# recA, Protein RecA in Bacillus subtilis

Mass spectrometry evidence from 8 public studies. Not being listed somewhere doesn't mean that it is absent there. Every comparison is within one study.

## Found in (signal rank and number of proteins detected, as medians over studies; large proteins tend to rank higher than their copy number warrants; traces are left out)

  cultured cells  #230 of 1700 (6 studies, 87 to 330)
  pellicle biofilm  #350 of 2500 (1 study)

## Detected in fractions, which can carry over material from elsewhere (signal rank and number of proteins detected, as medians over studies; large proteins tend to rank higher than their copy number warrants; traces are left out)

  cultured cells, soluble fraction  #240 of 1700 (1 study)
  cultured cells, cytosol  #250 of 1100 (1 study)

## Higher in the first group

  1 mM diamide for 1 h vs untreated control [cytosolic proteins of Bacillus subtilis 168 trp+ grown in Belitsky minimal medium]: 1.5× (n=3)
  60 min at 54 °C vs before heat shock, ymcA deletion [Bacillus subtilis cultures grown in LB medium at 37 °C]: 1.8× (n=3)
  transition phase vs late exponential phase, ymcA deletion [Bacillus subtilis 168 cells grown in LB]: 2.8× (n=4)
  transition phase vs late exponential phase, (p)ppGpp0 mutant [Bacillus subtilis 168 cells grown in LB]: 2.2× (n=4)
  transition phase vs late exponential phase, (p)ppGpp0 ymcA double mutant [Bacillus subtilis 168 cells grown in LB]: 2.9× (n=4)
  32 h vs 8 h of biofilm growth [pellicle biofilm of Bacillus subtilis NCIB 3610]: 1.6× (n=3)